Title: TG 17:1_18:1_22:3

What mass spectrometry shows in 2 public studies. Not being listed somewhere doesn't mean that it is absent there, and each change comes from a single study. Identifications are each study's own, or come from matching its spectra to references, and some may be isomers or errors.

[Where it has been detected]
liver (Mus musculus); 1 study
liver tumor (Mus musculus); 1 study
mPDAC1 cells (Mus musculus); 1 study
pancreatic cancer cells (Mus musculus); 1 study

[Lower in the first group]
lipid-depleted vs lipid-replete serum, in RPMI, in KrasG12D; Trp53-null mouse pancreatic ductal adenocarcinoma cells (mPDAC1) cultured in RPMI-1640: 10× (n=3)
lipid-depleted vs lipid-replete serum, in TIFM, in KrasG12D; Trp53-null mouse pancreatic ductal adenocarcinoma cells (mPDAC1) cultured in TIFM: 27× (n=3)
lipid-depleted vs lipid-replete serum, in TIFM + arginine, in KrasG12D; Trp53-null mouse pancreatic ductal adenocarcinoma cells (mPDAC1) cultured in TIFM supplemented with 1.149 mM arginine: 5.4× (n=3)
arginine supplementation (1.149 mM) vs none, in TIFM with lipid-replete serum, in KrasG12D; Trp53-null mouse pancreatic ductal adenocarcinoma cells (mPDAC1) cultured in TIFM supplemented with 1.149 mM arginine vs KrasG12D; Trp53-null mouse pancreatic ductal adenocarcinoma cells (mPDAC1) cultured in TIFM: 1.6× (n=3)